Protein PAT1 homolog 2 (PATL2) in Homo sapiens

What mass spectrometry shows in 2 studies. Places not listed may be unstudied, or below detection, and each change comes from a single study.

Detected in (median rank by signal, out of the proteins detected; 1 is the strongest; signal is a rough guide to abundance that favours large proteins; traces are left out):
- germinal vesicle oocytes	#450 of 6000 (1 study)
- oocytes	#290 of 1900 (1 study)
- 2-cell embryo	#810 of 6100 (1 study)

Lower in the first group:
- 2-cell embryo vs germinal vesicle oocyte, in human oocytes and preimplantation embryos from clinically discarded material: 2.7× (n=2)